LOC542401, Glutamine synthetase, Zea mays

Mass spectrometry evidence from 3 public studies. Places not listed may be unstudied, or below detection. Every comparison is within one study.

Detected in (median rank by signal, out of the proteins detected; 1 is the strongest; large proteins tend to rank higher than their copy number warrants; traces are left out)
callus: no. 520 of 1400 (1 study)
root: no. 2200 of 3200 (2 studies, 750 to 3600)

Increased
callus induced from immature embryo (one month) vs immature embryo, in callus induced in culture from immature zygotic embryos of maize Tuxpeño VS-535 vs immature zygotic embryos of maize Tuxpeño VS-535: quantified only in Callus from immature (n=3)
callus induced from mature embryo (one month) vs mature embryo, in callus induced in culture from mature zygotic embryos of maize Tuxpeño VS-535 vs mature zygotic embryos of maize Tuxpeño VS-535: quantified only in Callus from mature (n=3)